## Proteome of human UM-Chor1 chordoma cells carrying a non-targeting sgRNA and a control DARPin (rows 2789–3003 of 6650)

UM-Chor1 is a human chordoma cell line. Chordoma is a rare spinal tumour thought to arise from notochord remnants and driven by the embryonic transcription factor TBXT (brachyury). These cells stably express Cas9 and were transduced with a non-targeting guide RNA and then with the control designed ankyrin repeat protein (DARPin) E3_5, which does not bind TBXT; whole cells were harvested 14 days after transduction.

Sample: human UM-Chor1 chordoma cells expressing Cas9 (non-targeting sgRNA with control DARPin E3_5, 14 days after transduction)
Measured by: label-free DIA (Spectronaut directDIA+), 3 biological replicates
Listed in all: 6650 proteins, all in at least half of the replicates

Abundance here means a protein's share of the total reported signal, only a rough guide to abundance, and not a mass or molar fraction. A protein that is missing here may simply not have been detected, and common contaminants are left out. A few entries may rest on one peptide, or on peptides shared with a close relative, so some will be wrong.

Vesicle-trafficking protein SEC22a (SEC22A): 34 ppm; Torsin-1A (TOR1A): 34 ppm; 3'-5' RNA helicase YTHDC2 (YTHDC2): 34 ppm; La-related protein 4B (LARP4B): 33 ppm; Clathrin light chain B (CLTB): 33 ppm; Golgin subfamily A member 2 (GOLGA2): 33 ppm; GH3 domain-containing protein (GHDC): 33 ppm; Phosphatidylinositol 3,4,5-trisphosphate 5-phosphatase 2 (INPPL1): 33 ppm; CCAAT/enhancer-binding protein zeta (CEBPZ): 33 ppm; Signal-induced proliferation-associated 1-like protein 3 (SIPA1L3): 33 ppm; Neural cell adhesion molecule 1 (NCAM1): 33 ppm; Broad substrate specificity ATP-binding cassette transporter ABCG2 (ABCG2): 33 ppm; Parafibromin (CDC73): 33 ppm; NACHT, LRR and PYD domains-containing protein 10 (NLRP10): 33 ppm, seen in 2 of 3; RNA-binding protein 34 (RBM34): 33 ppm; UPF0415 protein C7orf25 (C7orf25): 33 ppm; Coiled-coil domain-containing protein 93 (CCDC93): 33 ppm; Copper homeostasis protein cutC homolog (CUTC): 33 ppm.
ATP-dependent RNA helicase DHX30 (DHX30): 33 ppm; Prolyl endopeptidase-like (PREPL): 33 ppm; Thymidine kinase, cytosolic (TK1): 33 ppm; Alpha-taxilin (TXLNA): 33 ppm; Vacuolar protein sorting-associated protein 33B (VPS33B): 33 ppm; Iron-sulfur clusters transporter ABCB7, mitochondrial (ABCB7): 33 ppm; 1-phosphatidylinositol 4,5-bisphosphate phosphodiesterase delta-3 (PLCD3): 33 ppm; Inositol polyphosphate 5-phosphatase K (INPP5K): 33 ppm; Protein CutA (CUTA): 33 ppm; Long-chain-fatty-acid--CoA ligase 4 (ACSL4): 33 ppm; Choline-phosphate cytidylyltransferase A (PCYT1A): 33 ppm; 5'-AMP-activated protein kinase subunit beta-1 (PRKAB1): 33 ppm; TBC1 domain family member 13 (TBC1D13): 33 ppm; Protein jagunal homolog 1 (JAGN1): 33 ppm; Haloacid dehalogenase-like hydrolase domain-containing protein 2 (HDHD2): 33 ppm; Zinc finger protein 428 (ZNF428): 33 ppm; Regulator of nonsense transcripts 2 (UPF2): 33 ppm; Pirin (PIR): 33 ppm.
Ras-related protein Rab-12 (RAB12): 33 ppm; Carnitine O-palmitoyltransferase 2, mitochondrial (CPT2): 33 ppm; Normal mucosa of esophagus-specific gene 1 protein (NMES1): 33 ppm; Nuclear mitotic apparatus protein 1 (NUMA1): 33 ppm; Pleckstrin homology domain-containing family F member 2 (PLEKHF2): 33 ppm; DnaJ homolog subfamily C member 17 (DNAJC17): 33 ppm; Phosphatidylinositol 5-phosphate 4-kinase type-2 beta (PIP4K2B): 33 ppm; Adenylate cyclase type 10 (ADCY10): 33 ppm, seen in 2 of 3; DnaJ homolog subfamily C member 1 (DNAJC1): 33 ppm; Ras association domain-containing protein 2 (RASSF2): 33 ppm; RNA polymerase-associated protein CTR9 homolog (CTR9): 33 ppm; GPI-anchor transamidase component PIGS (PIGS): 33 ppm; Protein ZNRD2 (ZNRD2): 33 ppm; Ubiquitin thioesterase otulin (OTULIN): 33 ppm; NAD-dependent protein deacylase sirtuin-5, mitochondrial (SIRT5): 33 ppm; Sulfiredoxin-1 (SRXN1): 33 ppm; Vacuole membrane protein 1 (VMP1): 32 ppm; SCY1-like protein 2 (SCYL2): 32 ppm.
Probable ATP-dependent RNA helicase DDX41 (DDX41): 32 ppm; Probable ATP-dependent RNA helicase DDX60 (DDX60): 32 ppm; Telomerase RNA component interacting RNase (TRIR): 32 ppm; Zinc finger protein 593 (ZNF593): 32 ppm; Enhancer of mRNA-decapping protein 4 (EDC4): 32 ppm; Palmitoyltransferase ZDHHC13 (ZDHHC13): 32 ppm; Ankyrin repeat and SOCS box protein 3 (ASB3): 32 ppm; Neutral amino acid transporter A (SLC1A4): 32 ppm; U6 snRNA-associated Sm-like protein LSm6 (LSM6): 32 ppm; Zinc transporter SLC39A7 (SLC39A7): 32 ppm; Nuclear cap-binding protein subunit 2 (NCBP2): 32 ppm; Protein DDI1 homolog 2 (DDI2): 32 ppm; Transmembrane protein 115 (TMEM115): 32 ppm; Cullin-4B (CUL4B): 32 ppm; Serine--tRNA ligase, mitochondrial (SARS2): 32 ppm; Dual specificity calcium/calmodulin-dependent 3',5'-cyclic nucleotide phosphodiesterase 1A (PDE1A): 32 ppm; BBSome complex member BBS7 (BBS7): 32 ppm; Anillin (ANLN): 32 ppm.
Protein phosphatase 1B (PPM1B): 32 ppm; Prenylated Rab acceptor protein 1 (RABAC1): 32 ppm; WD repeat-containing protein 3 (WDR3): 32 ppm; Ragulator complex protein LAMTOR1 (LAMTOR1): 32 ppm; Xylulose kinase (XYLB): 32 ppm; Small ribosomal subunit protein mS39 (PTCD3): 32 ppm; Nucleotidyltransferase MB21D2 (MB21D2): 32 ppm; Tubulin gamma-1 chain (TUBG1): 32 ppm; E3 ubiquitin-protein ligase synoviolin (SYVN1): 32 ppm; Nectin-2 (NECTIN2): 32 ppm; Sialidase-1 (NEU1): 32 ppm; Vam6/Vps39-like protein (VPS39): 32 ppm; WD repeat-containing protein 44 (WDR44): 32 ppm; Sorting nexin-15 (SNX15): 32 ppm; Deubiquitinating protein VCPIP1 (VCPIP1): 32 ppm; Caspase-6 (CASP6): 32 ppm; Histamine N-methyltransferase (HNMT): 32 ppm; U3 small nucleolar RNA-interacting protein 2 (RRP9): 32 ppm.
Butyrophilin subfamily 2 member A1 (BTN2A1): 32 ppm; Discoidin domain-containing receptor 2 (DDR2): 32 ppm; Core-binding factor subunit beta (CBFB): 32 ppm; Galectin-related protein (LGALSL): 32 ppm; Ubiquitin/ISG15-conjugating enzyme E2 L6 (UBE2L6): 32 ppm; SWI/SNF-related matrix-associated actin-dependent regulator of chromatin subfamily A member 4 (SMARCA4): 32 ppm; Disintegrin and metalloproteinase domain-containing protein 9 (ADAM9): 32 ppm; Pre-mRNA-splicing factor ATP-dependent RNA helicase DHX16 (DHX16): 32 ppm; Tumor necrosis factor receptor type 1-associated DEATH domain protein (TRADD): 32 ppm; NADH dehydrogenase [ubiquinone] 1 beta subcomplex subunit 10 (NDUFB10): 32 ppm; Methylosome subunit pICln (CLNS1A): 32 ppm; Syntaxin-binding protein 5 (STXBP5): 32 ppm; Exosome complex component CSL4 (EXOSC1): 32 ppm; Ras-related protein Rab-24 (RAB24): 32 ppm; Peptidylprolyl isomerase domain and WD repeat-containing protein 1 (PPWD1): 32 ppm; Nucleoporin Nup37 (NUP37): 32 ppm; Peptidyl-prolyl cis-trans isomerase G (PPIG): 31 ppm; Beta-arrestin-1 (ARRB1): 31 ppm.
Gasdermin-E (GSDME): 31 ppm; Beta-1,4-galactosyltransferase 4 (B4GALT4): 31 ppm; Nocturnin (NOCT): 31 ppm; SAFB-like transcription modulator (SLTM): 31 ppm; Multidrug resistance-associated protein 1 (ABCC1): 31 ppm; Scaffold attachment factor B2 (SAFB2): 31 ppm; Collagen alpha-1(VIII) chain (COL8A1): 31 ppm; Cytosolic 5'-nucleotidase 3A (NT5C3A): 31 ppm; Histone deacetylase 1 (HDAC1): 31 ppm; Probable ATP-dependent RNA helicase DHX35 (DHX35): 31 ppm; 7SK snRNA methylphosphate capping enzyme (MEPCE): 31 ppm; Kinesin light chain 2 (KLC2): 31 ppm; 5'-3' exoribonuclease 1 (XRN1): 31 ppm; Protein XRP2 (RP2): 31 ppm; Myosin phosphatase Rho-interacting protein (MPRIP): 31 ppm; Phosphatidylinositol-3,5-bisphosphate 3-phosphatase MTMR6 (MTMR6): 31 ppm; tRNA N(3)-cytidine methyltransferase METTL2A (METTL2A): 31 ppm; Lysophospholipase D GDPD1 (GDPD1): 31 ppm.
Large ribosomal subunit protein mL66 (MRPS18A): 31 ppm; Phosphoinositide 3-kinase regulatory subunit 4 (PIK3R4): 31 ppm; E3 ubiquitin-protein ligase listerin (LTN1): 31 ppm; Protein-S-isoprenylcysteine O-methyltransferase (ICMT): 31 ppm; Oxysterol-binding protein 2 (OSBP2): 31 ppm; Protein pelota homolog (PELO): 31 ppm; E3 ubiquitin-protein ligase RNF114 (RNF114): 31 ppm; CUGBP Elav-like family member 1 (CELF1): 31 ppm; Protein mono-ADP-ribosyltransferase PARP12 (PARP12): 31 ppm; Type 1 phosphatidylinositol 4,5-bisphosphate 4-phosphatase (PIP4P1): 31 ppm; Hydroxymethylglutaryl-CoA synthase, cytoplasmic (HMGCS1): 31 ppm; Mitochondrial glutamate carrier 1 (SLC25A22): 31 ppm; RNA-binding protein 10 (RBM10): 31 ppm; Protein phosphatase 1 regulatory subunit 14C (PPP1R14C): 31 ppm; Active regulator of SIRT1 (RPS19BP1): 31 ppm; Negative elongation factor A (NELFA): 31 ppm; Amyloid-beta precursor protein (APP): 31 ppm; Cytochrome c oxidase assembly factor 3 homolog, mitochondrial (COA3): 31 ppm.
Protein GPR107 (GPR107): 31 ppm; RAC-beta serine/threonine-protein kinase (AKT2): 31 ppm; Man(5)GlcNAc(2)-PP-dolichol translocation protein RFT1 (RFT1): 31 ppm; Gastrotropin (FABP6): 31 ppm; Liprin-alpha-1 (PPFIA1): 31 ppm; BTB/POZ domain-containing protein KCTD20 (KCTD20): 31 ppm; Small subunit processome component 20 homolog (UTP20): 31 ppm; Protein transport protein Sec16A (SEC16A): 31 ppm; Hydroxymethylglutaryl-CoA lyase, mitochondrial (HMGCL): 31 ppm; Beta-1,4-galactosyltransferase 1 (B4GALT1): 31 ppm; E3 ubiquitin-protein ligase TRIM56 (TRIM56): 31 ppm; Survival of motor neuron-related-splicing factor 30 (SMNDC1): 31 ppm; Large ribosomal subunit protein mL46 (MRPL46): 31 ppm; Ribosome biogenesis protein WDR12 (WDR12): 31 ppm; Integrator complex subunit 11 (INTS11): 30 ppm; DCC-interacting protein 13-beta (APPL2): 30 ppm; BRI3-binding protein (BRI3BP): 30 ppm; Serine/threonine-protein kinase 24 (STK24): 30 ppm.
Serine/threonine-protein kinase PAK 4 (PAK4): 30 ppm; Small ribosomal subunit protein mS33 (MRPS33): 30 ppm; Small ribosomal subunit protein uS17m (MRPS17): 30 ppm; Actin-histidine N-methyltransferase (SETD3): 30 ppm; Methylmalonyl-CoA mutase, mitochondrial (MMUT): 30 ppm; Bisphosphoglycerate mutase (BPGM): 30 ppm; Gamma-adducin (ADD3): 30 ppm; Ral GTPase-activating protein subunit beta (RALGAPB): 30 ppm; Nucleoporin NUP188 (NUP188): 30 ppm; DNA polymerase delta catalytic subunit (POLD1): 30 ppm; Glutamine-dependent NAD(+) synthetase (NADSYN1): 30 ppm; Insulin receptor substrate 2 (IRS2): 30 ppm; Ran-binding protein 6 (RANBP6): 30 ppm; Zinc finger CCCH domain-containing protein 7A (ZC3H7A): 30 ppm; TRPM8 channel-associated factor 1 (TCAF1): 30 ppm; Protein O-glucosyltransferase 1 (POGLUT1): 30 ppm; E3 ubiquitin-protein ligase ZNF598 (ZNF598): 30 ppm; [F-actin]-monooxygenase MICAL2 (MICAL2): 30 ppm.
Dysbindin (DTNBP1): 30 ppm; Calmin (CLMN): 30 ppm; Interferon-inducible double-stranded RNA-dependent protein kinase activator A (PRKRA): 30 ppm; N-acylglucosamine 2-epimerase (RENBP): 30 ppm; Transmembrane protein 14C (TMEM14C): 30 ppm; Non-histone chromosomal protein HMG-14 (HMGN1): 30 ppm; THUMP domain-containing protein 1 (THUMPD1): 30 ppm; Nuclear pore complex protein Nup98-Nup96 (NUP98): 30 ppm; Nucleoporin p54 (NUP54): 30 ppm; DNA fragmentation factor subunit alpha (DFFA): 30 ppm; BLOC-2 complex member HPS6 (HPS6): 30 ppm; Regulatory-associated protein of mTOR (RPTOR): 30 ppm; Polypyrimidine tract-binding protein 3 (PTBP3): 30 ppm; Serine protease FAM111A (FAM111A): 30 ppm; Dihydrofolate reductase (DHFR): 30 ppm; Carbohydrate sulfotransferase 3 (CHST3): 30 ppm; 1-acyl-sn-glycerol-3-phosphate acyltransferase gamma (AGPAT3): 30 ppm; taurus) 47 kDa protein (ENSEMBL:ENSBTAP00000024462): 30 ppm.
OTU domain-containing protein 7B (OTUD7B): 30 ppm; 26S proteasome non-ATPase regulatory subunit 10 (PSMD10): 30 ppm; Leucine-rich repeat and WD repeat-containing protein 1 (LRWD1): 30 ppm; Guanine nucleotide exchange factor MSS4 (RABIF): 30 ppm; DNA polymerase delta subunit 2 (POLD2): 30 ppm; Exopolyphosphatase PRUNE1 (PRUNE1): 30 ppm; Peptidyl-prolyl cis-trans isomerase-like 4 (PPIL4): 30 ppm; 6-phosphofructo-2-kinase/fructose-2,6-bisphosphatase 3 (PFKFB3): 30 ppm; Vacuolar protein sorting-associated protein 41 homolog (VPS41): 30 ppm; Shootin-1 (SHTN1): 30 ppm; Conserved oligomeric Golgi complex subunit 5 (COG5): 30 ppm; Tripeptidyl-peptidase 1 (TPP1): 30 ppm; Laminin subunit beta-1 (LAMB1): 29 ppm; UPF0598 protein C8orf82 (C8orf82): 29 ppm; ATP-dependent DNA/RNA helicase DHX36 (DHX36): 29 ppm; Ubiquitin carboxyl-terminal hydrolase MINDY-3 (MINDY3): 29 ppm; Pinin (PNN): 29 ppm.